## Uncharacterized protein YqkE (yqkE), Bacillus subtilis

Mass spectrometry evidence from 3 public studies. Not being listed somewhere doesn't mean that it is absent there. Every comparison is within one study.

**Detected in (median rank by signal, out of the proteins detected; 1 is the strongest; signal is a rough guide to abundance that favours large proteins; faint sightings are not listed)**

- cultured cells  no. 1100 of 2000 (2 studies, 1100 to 1200)

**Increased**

- Bacillus subtilis PY79 wild-type cells; 3% ethanol (60 min) vs untreated: 4.4x (n=3)
- Bacillus subtilis PY79 cells with clean deletion of rsbRA-rsbS and all other stressosome components; 3% ethanol (60 min) vs untreated, in stressosome deletion strain: 8.7x (n=3)
- Bacillus subtilis PY79 cells with stop codons in rsbRA and rsbS and deletion of other stressosome components; 3% ethanol (60 min) vs untreated, in rsbRA/rsbS stop-codon strain: 11x (n=3)